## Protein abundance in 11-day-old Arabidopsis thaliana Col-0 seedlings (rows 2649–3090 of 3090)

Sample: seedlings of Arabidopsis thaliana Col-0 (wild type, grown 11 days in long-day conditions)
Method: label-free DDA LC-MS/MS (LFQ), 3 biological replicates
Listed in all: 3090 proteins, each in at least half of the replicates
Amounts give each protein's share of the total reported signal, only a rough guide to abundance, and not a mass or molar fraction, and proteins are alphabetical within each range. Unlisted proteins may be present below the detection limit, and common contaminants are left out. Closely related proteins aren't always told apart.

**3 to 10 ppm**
AAO2 (Indole-3-acetaldehyde oxidase)
ABCC2 (ABC transporter D family member 2, chloroplastic)
ABCF5 (ABC transporter F family member 5)
ABCG11 (ABC transporter G family member 11)
ABCG7 (ABC transporter G family member 7)
ACA10 (Calcium-transporting ATPase 10, plasma membrane-type)
ACH2 (Acyl-CoA hydrolase 2)
AGM1 (Arabinogalactan O-methyltransferase 1)
AL4 (PHD finger protein ALFIN-LIKE 4)
ALY1 (THO complex subunit 4A)
AP4M (AP-4 complex subunit mu)
APS4 (ATP sulfurylase 4, chloroplastic)
ARAC5/ARAC4/ARAC3 (Rac-like GTP-binding protein ARAC5)
At1g06550 (3-hydroxyisobutyryl-CoA hydrolase-like protein 5)
At1g06900 (Nardilysin-like)
At1g08370 (mRNA-decapping enzyme-like protein)
At1g19130 (RmlC-like jelly roll fold protein)
AT1G19140.1 (FUNCTIONS IN: molecular_function unknown)
At1g20050 (Probable 3-beta-hydroxysteroid-Delta(8),Delta(7)-isomerase)
AT1G20225.1 (Thioredoxin superfamily protein)
AT1G21080 (DNAJ heat shock N-terminal domain-containing protein)
At1g24050 (RNA-processing, Lsm domain)
At1g29470/At2g34300 (Probable methyltransferase PMT24)
AT1G34220.2 (Regulator of Vps4 activity in the MVB pathway protein)
At1g49140/At3g18410 (NADH dehydrogenase [ubiquinone] 1 beta subcomplex subunit 10-A)
At1g53120 (RNA-binding S4 domain-containing protein)
At1g55090 (Glutamine-dependent NAD(+) synthetase)
At1g61730 (Probable transcription factor At1g61730)
At1g64680 (unknown protein)
AT1G64950 (cytochrome P450, family 89, subfamily A, polypeptide 5)
At1g66680 (S-adenosyl-L-methionine-dependent methyltransferases superfamily protein)
At1g74640 (alpha/beta-Hydrolases superfamily protein)
At1g77550 (tubulin-tyrosine ligases)
AT1G78915 (Tetratricopeptide repeat (TPR)-like superfamily protein)
At2g01190 (Octicosapeptide/Phox/Bem1p family protein)
At2g01600/At1g14910 (Putative clathrin assembly protein At2g01600)
At2g03510 (SPFH/Band 7/PHB domain-containing membrane-associated protein family)
AT2G04039.2 (unknown protein)
At2g18990 (Thioredoxin domain-containing protein 9 homolog)
At2g20020 (CRS2-associated factor 1, chloroplastic)
At2g20280 (Zinc finger CCCH domain-containing protein 21)
At2g24580 (Probable sarcosine oxidase)
At2g25280 (Protein MEMO1)
At2g26230 (Uricase)
At2g35820 (ureidoglycolate hydrolases)
At2g37230 (Large ribosomal subunit protein mL102 (rPPR5))
AT2G40800 (unknown protein)
At2g43235 (unknown protein)
AT2G44210 (Protein of Unknown Function (DUF239))
At2g44760 (Domain of unknown function (DUF3598))
At3g01520 (Universal stress protein A-like protein)
At3g01920 (DHBP synthase RibB-like alpha/beta domain)
At3g05625 (Tetratricopeptide repeat (TPR)-like superfamily protein)
At3g07640 (unknown protein)
AT3G08600.1 (Protein of unknown function (DUF1191))
At3g13160 (Small ribosomal subunit protein mS79 (rPPR3b))
AT3G13180.1 (NOL1/NOP2/sun family protein / antitermination NusB domain-containing protein)
At3g13560 (Glucan endo-1,3-beta-glucosidase 4)
AT3G14900.1 (unknown protein)
At3g15020 (Malate dehydrogenase 2, mitochondrial)
AT3G22120 (cell wall-plasma membrane linker protein)
AT3G28760 (FUNCTIONS IN: molecular_function unknown)
At3g32930 (unknown protein)
At3g45770 (Enoyl-[acyl-carrier-protein] reductase, mitochondrial)
At3g51000 (alpha/beta-Hydrolases superfamily protein)
At3g59040 (Pentatricopeptide repeat-containing protein At3g59040)
At3g59500 (Integral membrane HRF1 family protein)
AT3G62010 (unknown protein)
At3g62560 (Ras-related small GTP-binding family protein)
At4g03150 (unknown protein)
AT4G04320 (malonyl-CoA decarboxylase family protein)
AT4G12600 (Ribosomal protein L7Ae/L30e/S12e/Gadd45 family protein)
At4g14360 (Probable methyltransferase PMT3)
AT4G16180 (unknown protein)
At4g16800 (Probable enoyl-CoA hydratase 2, mitochondrial)
AT4G17140.1 (pleckstrin homology (PH) domain-containing protein)
At4g18930 (Cyclic phosphodiesterase)
At4g21110 (G10 family protein)
AT4G22517 (Bifunctional inhibitor/lipid-transfer protein/seed storage 2S albumin superfamily protein)
At4g26370 (antitermination NusB domain-containing protein)
At4g29490 (Metallopeptidase M24 family protein)
At4g31210 (DNA topoisomerase, type IA, core)
At4g31480 (Coatomer subunit beta-1)
At4g31790 (Probable diphthine methyl ester synthase)
AT5G02740 (Ribosomal protein S24e family protein)
AT5G06220 (LETM1-like protein)
At5g09620 (Octicosapeptide/Phox/Bem1p family protein)
At5g10050 (NAD(P)-binding Rossmann-fold superfamily protein)
At5g16810 (Protein kinase superfamily protein)
At5g42220 (Ubiquitin-like superfamily protein)
At5g49555 (FAD/NAD(P)-binding oxidoreductase family protein)
At5g51830 (Probable fructokinase-7)
AT5G53860 (embryo defective 2737)
AT5G57960.1 (GTP-binding protein, HflX)
At5g61510 (GroES-like zinc-binding alcohol dehydrogenase family protein)
AT5G65760.1 (Serine carboxypeptidase S28 family protein)
At5g67630 (P-loop containing nucleoside triphosphate hydrolases superfamily protein)
ATO (Splicing factor SF3a60 homolog)
ATTI1 (Defensin-like protein 195)
BAM9 (Inactive beta-amylase 9)
BGAL9 (Beta-galactosidase 9)
BGLU8/BGLU9 (Beta-glucosidase 8)
BON2 (Protein BONZAI 2)
BRR2C (DExH-box ATP-dependent RNA helicase DExH14)
BSK7 (Serine/threonine-protein kinase BSK7)
CAD5 (Cinnamyl alcohol dehydrogenase 5)
CALS10 (Callose synthase 10)
CAR7 (Protein C2-DOMAIN ABA-RELATED 7)
CATHB3 (Cathepsin B-like protease 3)
CAX1 (Vacuolar cation/proton exchanger 1)
CINV1/CINV2 (Alkaline/neutral invertase CINV1)
CPK4/CPK11 (Calcium-dependent protein kinase 4)
CPSF73-I (Cleavage and polyadenylation specificity factor subunit 3-I)
CuAOzeta (Amine oxidase [copper-containing] zeta, peroxisomal)
CXE5 (Probable carboxylesterase 5)
CYP18-2 (Peptidyl-prolyl cis-trans isomerase CYP18-2)
D2HGDH (D-2-hydroxyglutarate dehydrogenase, mitochondrial)
DABB1 (Stress-response A/B barrel domain-containing protein DABB1)
DEK2 (DEK domain-containing chromatin-associated protein 2)
DRP3A (Dynamin-related protein 3A)
DYW7 (Pentatricopeptide repeat-containing protein At1g19720)
ECH (Golgi apparatus membrane protein-like protein ECHIDNA)
EMB2750 (Pentatricopeptide repeat-containing protein At3g06430, chloroplastic)
ERF1-1 (Eukaryotic peptide chain release factor subunit 1-1)
ETFQO (Electron transfer flavoprotein-ubiquinone oxidoreductase, mitochondrial)
EXL4 (Protein EXORDIUM-like 4)
FIP37 (FKBP12-interacting protein of 37 kDa)
FIS1A (Mitochondrial fission 1 protein A)
FKBP15-2 (Peptidyl-prolyl cis-trans isomerase FKBP15-2)
FTRA1 (Ferredoxin-thioredoxin reductase subunit A1, chloroplastic)
FTSH4 (ATP-dependent zinc metalloprotease FTSH 4, mitochondrial)
GAE6/GAE1/GAE3/… (UDP-glucuronate 4-epimerase 6)
GC6 (Golgin candidate 6)
GID8 (Protein GID8 homolog)
GLL22 (GDSL esterase/lipase 22)
GNAT8 (GCN5-related N-acetyltransferase 8)
GPP2 ((DL)-glycerol-3-phosphatase 2)
GPX8 (Probable glutathione peroxidase 8)
GSTF7 (Glutathione S-transferase F7)
HDT1 (Histone deacetylase HDT1)
HISN3 (1-(5-phosphoribosyl)-5-[(5-phosphoribosylamino)methylideneamino] imidazole-4-carboxamide isomerase HISN3, chloroplastic)
HLB1 (Protein HLB1)
HPAT1 (Hydroxyproline O-arabinosyltransferase 1)
HPD (4-hydroxyphenylpyruvate dioxygenase)
HSP70-14 (Heat shock 70 kDa protein 14)
IJ (Protein Iojap, chloroplastic)
IPMS2 (2-isopropylmalate synthase 2, chloroplastic)
KDSB (3-deoxy-manno-octulosonate cytidylyltransferase, mitochondrial)
LON2 (Lon protease homolog 2, peroxisomal)
LPA2 (Protein LPA2)
LPR2 (Multicopper oxidase LPR2)
LSM3B (Sm-like protein LSM3B)
MAP1A (Methionine aminopeptidase 1A)
MBF1A/MBF1B (Multiprotein-bridging factor 1a)
MENB (1,4-dihydroxy-2-naphthoyl-CoA synthase, peroxisomal)
MLP328 (MLP-like protein 328)
MOCS2 (Molybdopterin synthase catalytic subunit)
MPK6 (Mitogen-activated protein kinase 6)
MTERF8 (Transcription termination factor MTERF8, chloroplastic)
MTX1 (Mitochondrial outer membrane import complex protein METAXIN)
NDB1 (External alternative NAD(P)H-ubiquinone oxidoreductase B1, mitochondrial)
NHX2 (Sodium/hydrogen exchanger 2)
NIFU4 (NifU-like protein 4, mitochondrial)
NIT2 (Nitrilase 2)
NMT3 (Phosphoethanolamine N-methyltransferase 3)
NOA1 (NO-associated protein 1, chloroplastic/mitochondrial)
NRP1 (NAP1-related protein 1)
NUDT20/NUDT24 (Nudix hydrolase 20, chloroplastic)
NUP155 (Nuclear pore complex protein NUP155)
OMR1 (Threonine dehydratase biosynthetic, chloroplastic)
OTU1 (OVARIAN TUMOR DOMAIN-containing deubiquitinating enzyme 1)
PA200 (Proteasome activator subunit 4)
PAE1 (Proteasome subunit alpha type-5-A)
PDLP3 (Plasmodesmata-located protein 3)
PECT1 (Ethanolamine-phosphate cytidylyltransferase)
PER33 (Peroxidase 33)
PER62 (Peroxidase 62)
PEX22 (Peroxisome biogenesis protein 22)
PFD3 (Prefoldin subunit 3)
PFK5 (ATP-dependent 6-phosphofructokinase 5, chloroplastic)
PLDALPHA2 (Phospholipase D alpha 2)
PME44 (Probable pectinesterase/pectinesterase inhibitor 44)
PMRT15 (Protein arginine N-methyltransferase 1.5)
PNSB3 (Photosynthetic NDH subunit of subcomplex B 3, chloroplastic)
PRIN2 (Protein PLASTID REDOX INSENSITIVE 2, chloroplastic)
PRP19A (Pre-mRNA-processing factor 19 homolog 1)
PRS1 (Ribose-phosphate pyrophosphokinase 1, chloroplastic)
PUB1 (Probable ubiquitin conjugation factor E4)
PUX5 (Plant UBX domain-containing protein 5)
PVA11 (Vesicle-associated protein 1-1)
QPT (Nicotinate-nucleotide pyrophosphorylase [carboxylating], chloroplastic)
RABA2A (Ras-related protein RABA2a)
RABA2C (Ras-related protein RABA2c)
RABD2A (Ras-related protein RABD2a)
RABE1C (Ras-related protein RABE1c)
RANGAP2 (RAN GTPase-activating protein 2)
RBSK (Ribokinase)
RD19A (Cysteine protease RD19A)
RH22 (DEAD-box ATP-dependent RNA helicase 22)
RH47 (DEAD-box ATP-dependent RNA helicase 47, mitochondrial)
RH50 (DEAD-box ATP-dependent RNA helicase 50)
RHM2 (Trifunctional UDP-glucose 4,6-dehydratase/UDP-4-keto-6-deoxy-D-glucose 3,5-epimerase/UDP-4-keto-L-rhamnose-reductase RHM2)
RIN4 (RPM1-interacting protein 4)
RNS2 (Ribonuclease 2)
RPA2A (Replication protein A 32 kDa subunit A)
RPL19B (Large ribosomal subunit protein eL19z)
RPL19C (Large ribosomal subunit protein eL19y)
SAE2 (SUMO-activating enzyme subunit 2)
SBT1.8 (Subtilisin-like protease SBT1.8)
SCPL50 (Serine carboxypeptidase-like 50)
SDR/SAG13 (Tropinone reductase homolog At2g29360)
SE (Serrate RNA effector molecule)
SEC23D (Protein transport protein SEC23 D)
SEC24B (Protein transport protein SEC24 B)
SEC24C (Protein transport protein SEC24 C)
SEC3A/SEC3B (Exocyst complex component SEC3A)
SEC6 (Exocyst complex component SEC6)
SEC8 (Exocyst complex component SEC8)
SG1 (protein SLOW GREEN 1, chloroplastic)
SKP1B (SKP1-like protein 1B)
SNAT2 (GCN5-related N-acetyltransferase 1, chloroplastic)
SNX2A (Sorting nexin 2A)
SR1IP1 (BTB/POZ domain-containing protein SR1IP1)
SUS1 (Sucrose synthase 1)
SYP121 (Syntaxin-121)
SYT5 (Synaptotagmin-5)
TH2 (Bifunctional TH2 protein, mitochondrial)
TMK3 (Receptor-like kinase TMK3)
TOL3 (TOM1-like protein 3)
TOL9 (TOM1-like protein 9)
TPS9 (Probable alpha,alpha-trehalose-phosphate synthase [UDP-forming] 9)
TYRAAT2 (Arogenate dehydrogenase 2, chloroplastic)
UBC35 (Ubiquitin-conjugating enzyme E2 35)
UGD4 (UDP-glucose 6-dehydrogenase 4)
UGT71B7 (UDP-glycosyltransferase 71B7)
UGT79B2/UGT79B3 (UDP-glycosyltransferase 79B2)
UGT85A2 (UDP-glycosyltransferase 85A2)
UGT87A1 (UDP-glycosyltransferase 87A1)
UGT87A2 (UDP-glycosyltransferase 87A2)
UPL2 (E3 ubiquitin-protein ligase UPL2)
VIK (Serine/threonine-protein kinase VIK)
VPS11 (Vacuolar protein-sorting-associated protein 11 homolog)
VPS29 (Vacuolar protein sorting-associated protein 29)
VPS35A (Vacuolar protein sorting-associated protein 35A)
YLMG1-2 (YlmG homolog protein 1-2, chloroplastic)

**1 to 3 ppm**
ABCG12 (ABC transporter G family member 12)
ADF1 (Actin-depolymerizing factor 1)
ADF4 (Actin-depolymerizing factor 4)
AN (C-terminal binding protein AN)
ARP7 (Actin-related protein 7)
At1g07360/At2g29580 (Zinc finger CCCH domain-containing protein 4)
AT1G09490 (NAD(P)-binding Rossmann-fold superfamily protein)
AT1G09500 (NAD(P)-binding Rossmann-fold superfamily protein)
At1g09870 (histidine acid phosphatase family protein)
AT1G14710 (hydroxyproline-rich glycoprotein family protein)
AT1G18660 (zinc finger (C3HC4-type RING finger) family protein)
At1g19110 (inter-alpha-trypsin inhibitor heavy chain-related)
At1g26160 (Metal-dependent phosphohydrolase)
At1g26460 (Pentatricopeptide repeat-containing protein At1g26460, mitochondrial)
At1g28580/At1g28570 (GDSL esterase/lipase At1g28580)
At1g28600 (GDSL esterase/lipase At1g28600)
At1g31410 (putrescine-binding periplasmic protein-related)
AT1G51805.2 (Leucine-rich repeat protein kinase family protein)
At1g60070 (AP-1 complex subunit gamma-2)
At1g63010 (SPX domain-containing membrane protein At1g63010)
At1g75220 (Sugar transporter ERD6-like 6)
AT2G04280.1 (unknown protein)
At2g13440 (glucose-inhibited division family A protein)
At2g18940 (Pentatricopeptide repeat-containing protein At2g18940, chloroplastic)
At2g32450 (Uncharacterized TPR repeat-containing protein At2g32450)
AT2G32640 (Lycopene beta/epsilon cyclase protein)
At2g42710 (Ribosomal protein L1p/L10e family)
At2g48020 (Sugar transporter ERD6-like 7)
At3g02710 (ARM repeat superfamily protein)
AT3G06670.1 (binding)
At3g07170 (Sterile alpha motif (SAM) domain-containing protein)
AT3G07300 (NagB/RpiA/CoA transferase-like superfamily protein)
At3g12010 (FUNCTIONS IN: molecular_function unknown)
At3g18390 (CRS1 / YhbY (CRM) domain-containing protein)
AT3G19000 (2-oxoglutarate (2OG) and Fe(II)-dependent oxygenase superfamily protein)
At3g22520 (unknown protein)
At3g27390 (Uncharacterized membrane protein At3g27390)
AT3G56630.1 (cytochrome P450, family 94, subfamily D, polypeptide 2)
At3g57990 (unknown protein)
AT3G59820.1 (LETM1-like protein)
At4g01130 (GDSL esterase/lipase At4g01130)
At4g17260 (Lactate/malate dehydrogenase family protein)
At4g18970 (GDSL esterase/lipase At4g18970)
AT4G28706 (pfkB-like carbohydrate kinase family protein)
AT4G33110 (S-adenosyl-L-methionine-dependent methyltransferases superfamily protein)
AT4G33625 (FUNCTIONS IN: molecular_function unknown)
At4g36945 (PLC-like phosphodiesterases superfamily protein)
At4g37920 (Uncharacterized protein At4g37920)
AT5G08160 (serine/threonine protein kinase 3)
AT5G08580.1 (Calcium-binding EF hand family protein)
AT5G13360 (Auxin-responsive GH3 family protein)
AT5G15270 (RNA-binding KH domain-containing protein)
At5g16730 (WEB family protein At5g16730, chloroplastic)
At5g17000 (Zinc-binding dehydrogenase family protein)
At5g19680 (Protein phosphatase 1 regulatory inhibitor subunit PPP1R7 homolog)
At5g24260 (prolyl oligopeptidase family protein)
At5g27410/At3g05190 (Branched-chain-amino-acid aminotransferase-like protein 2)
AT5G47860.1 (Protein of unknown function (DUF1350))
AT5G48440 (FAD-dependent oxidoreductase family protein)
At5g49980 (Transport inhibitor response 1-like protein)
AT5G51410.3 (LUC7 N_terminus domain-containing protein)
AT5G55610 (unknown protein)
At5g57120 (FUNCTIONS IN: molecular_function unknown)
At5g61820 (FUNCTIONS IN: molecular_function unknown)
AT5G62720.2 (Integral membrane HPP family protein)
AT5G63060.1 (Sec14p-like phosphatidylinositol transfer family protein)
At5g64090 (FUNCTIONS IN: molecular_function unknown)
B''ALPHA (Serine/threonine protein phosphatase 2A regulatory subunit B''alpha)
BSL3/BSL2 (Serine/threonine-protein phosphatase BSL3)
CALS12 (Callose synthase 12)
CAT9 (Cationic amino acid transporter 9, chloroplastic)
CRRSP55 (Cysteine-rich repeat secretory protein 55)
CYP71A22/CYP71A21 (Cytochrome P450 71A22)
CYP71B11 (Cytochrome P450 71B11)
CYP71B28 (Cytochrome P450 71B28)
CYP71B7/CYP71B29/CYP71B23 (Cytochrome P450 71B7)
CYP72A15 (Cytochrome P450 72A15)
CYP76C1 (Cytochrome P450 76C1)
CYP79F1/CYP79F2 (Dihomomethionine N-hydroxylase)
DDB1B (DNA damage-binding protein 1b)
DRP3B (Dynamin-related protein 3B)
EIF(ISO)4E (Eukaryotic translation initiation factor isoform 4E)
EIF(ISO)4G2 (Eukaryotic translation initiation factor isoform 4G-2)
ERD7 (Protein EARLY-RESPONSIVE TO DEHYDRATION 7, chloroplastic)
FBN5 (Fibrillin-5, chloroplastic)
FIB2 (rRNA 2'-O-methyltransferase fibrillarin 2)
FLS1 (Flavonol synthase/flavanone 3-hydroxylase)
G6PD6 (Glucose-6-phosphate 1-dehydrogenase 6, cytoplasmic)
GEBPL (GLABROUS1 enhancer-binding protein-like)
GLCNAC1PUT2/GLCNAC1PUT1 (UDP-N-acetylglucosamine diphosphorylase 2)
GRH1 (GRR1-like protein 1)
GYRBM (DNA gyrase subunit B, mitochondrial)
HCF107 (Protein high chlorophyll fluorescent 107)
HIR4 (Hypersensitive-induced response protein 4)
HMA1 (Probable cadmium/zinc-transporting ATPase HMA1, chloroplastic)
IDH2 (Isocitrate dehydrogenase [NAD] regulatory subunit 2, mitochondrial)
ILL4 (IAA-amino acid hydrolase ILR1-like 4)
ISA2 (Isoamylase 2, chloroplastic)
KDSA2 (2-dehydro-3-deoxyphosphooctonate aldolase 2)
KOC1 (Protein KINASE OF THE OUTER CHLOROPLAST MEMBRANE 1)
LACS7 (Long chain acyl-CoA synthetase 7, peroxisomal)
LEA14 (Probable desiccation-related protein LEA14)
LHCB2.1 (Chlorophyll a-b binding protein 2.1, chloroplastic)
LIF2 (Heterogeneous nuclear ribonucleoprotein Q)
LIP1 (Lipoyl synthase, mitochondrial)
LOG8 (Cytokinin riboside 5'-monophosphate phosphoribohydrolase LOG8)
LOX1 (Linoleate 9S-lipoxygenase 1)
LTL1 (GDSL esterase/lipase LTL1)
MO2 (Monooxygenase 2)
MOR1 (Protein MOR1)
MRL7L (Thioredoxin-like fold domain-containing protein MRL7L, chloroplastic)
MSSP2 (Monosaccharide-sensing protein 2)
NAA25 (N-terminal acetyltransferase B complex auxiliary subunit NAA25)
ndhT (NAD(P)H-quinone oxidoreductase subunit T, chloroplastic)
NFYB3 (Nuclear transcription factor Y subunit B-3)
NPSN13/NPSN12 (Novel plant SNARE 13)
NSN1 (Guanine nucleotide-binding protein-like NSN1)
NUDT15 (Nudix hydrolase 15, mitochondrial)
NUDT7 (Nudix hydrolase 7)
NUP205 (Nuclear pore complex protein NUP205)
NUP98A (Nuclear pore complex protein NUP98A)
PAHX (Phytanoyl-CoA dioxygenase)
PCMP-H66 (Pentatricopeptide repeat-containing protein At2g15690, mitochondrial)
PGLP2 (Phosphoglycolate phosphatase 2)
PME1 (Pectinesterase 1)
PREP2 (Presequence protease 2, chloroplastic/mitochondrial)
PSAO (Photosystem I subunit O)
PSB27-2 (Photosystem II D1 precursor processing protein PSB27-H2, chloroplastic)
PTAC7 (Protein PLASTID TRANSCRIPTIONALLY ACTIVE 7)
PUX8 (Plant UBX domain-containing protein 8)
QS (Quinolinate synthase, chloroplastic)
RAD52-1 (DNA repair RAD52-like protein 1, mitochondrial)
RAP (RAP domain-containing protein, chloroplastic)
RD29A (Low-temperature-induced 78 kDa protein)
RFC3 (Protein REGULATOR OF FATTY ACID COMPOSITION 3, chloroplastic)
RH39 (DEAD-box ATP-dependent RNA helicase 39)
RNE (Ribonuclease E/G-like protein, chloroplastic)
RPL7A (Large ribosomal subunit protein uL30z)
RPS17B/RPS17A (Small ribosomal subunit protein eS17y)
RRP5 (rRNA biogenesis protein RRP5)
RS31/RS31A (Serine/arginine-rich splicing factor RS31)
SEC221 (25.3 kDa vesicle transport protein SEC22-1)
SEC23A (Protein transport protein SEC23 A)
SIRB (Sirohydrochlorin ferrochelatase, chloroplastic)
SK2 (Shikimate kinase 2, chloroplastic)
SMD3A (Small nuclear ribonucleoprotein SmD3a)
SPMS (Spermine synthase)
SRP14 (Signal recognition particle 14 kDa protein)
STA1 (Protein STABILIZED1)
TOPP2/TOPP5/TOPP1/… (Serine/threonine-protein phosphatase PP1 isozyme 2)
TRM112A (Multifunctional methyltransferase subunit TRM112 homolog A)
TRX2 (Thioredoxin H2)
U2AF35B (Splicing factor U2af small subunit B)
UBA2C (UBP1-associated protein 2C)
UGT71C4 (Flavonol 3-O-glucosyltransferase UGT71C4)
UGT92A1 (UDP-glycosyltransferase 92A1)
UREG (Urease accessory protein G)
VPS18 (Vacuolar sorting protein 18)
VPS53 (Vacuolar protein sorting-associated protein 53 A)
VPS54 (Vacuolar protein sorting-associated protein 54, chloroplastic)
WDR12 (Ribosome biogenesis protein WDR12 homolog)
XDH1/XDH2 (Xanthine dehydrogenase 1)

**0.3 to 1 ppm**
AT1G25260.1 (Ribosomal protein L10 family protein)
At1g27020 (unknown protein)
At1g62630/At1g63360 (Probable disease resistance protein At1g62630)
At2g43620 (Endochitinase At2g43620)
AT3G15180 (ARM repeat superfamily protein)
AT3G18430 (Calcium-binding EF-hand family protein)
At3g44380 (Late embryogenesis abundant (LEA) hydroxyproline-rich glycoprotein family)
At3g52640/At3g52650 (Nicastrin)
AT5G01400.1 (HEAT repeat-containing protein)
At5g58410 (E3 ubiquitin-protein ligase listerin)
AT5G59730 (exocyst subunit exo70 family protein H7)
BCHC2 (BEACH domain-containing protein C2)
BGLU22 (Beta-glucosidase 22)
CML49 (Probable calcium-binding protein CML49)
ESP3/MEE29 (Pre-mRNA-splicing factor ATP-dependent RNA helicase DEAH1)
FPGS1 (Folylpolyglutamate synthase)
G6PD2 (Glucose-6-phosphate 1-dehydrogenase 2, chloroplastic)
GRV2 (DnaJ homolog subfamily C GRV2)
matK (Maturase K)
NFYB1 (Nuclear transcription factor Y subunit B-1)
NHD1 (Sodium/proton antiporter 1)
NUP133 (Nuclear pore complex protein NUP133)
OSB2 (Protein OSB2, chloroplastic)
PVA12 (Vesicle-associated protein 1-2)
RNR2A (Ribonucleoside-diphosphate reductase small chain A)
rsgA (Small ribosomal subunit biogenesis GTPase RsgA 1, mitochondrial)
RTNLB8 (Reticulon-like protein B8)
SARD4 (Protein SAR DEFICIENT 4)
SVR1 (Putative ribosomal large subunit pseudouridine synthase SVR1, chloroplastic)
TRS120 (Trafficking protein particle complex II-specific subunit 120 homolog)
UGT76C5 (UDP-glycosyltransferase 76C5)

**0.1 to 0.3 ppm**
AT1G33270 (Acyl transferase/acyl hydrolase/lysophospholipase superfamily protein)
HESO1 (Protein HESO1)
JMJ21 (Lysine-specific demethylase JMJ21)
TOL6 (TOM1-like protein 6)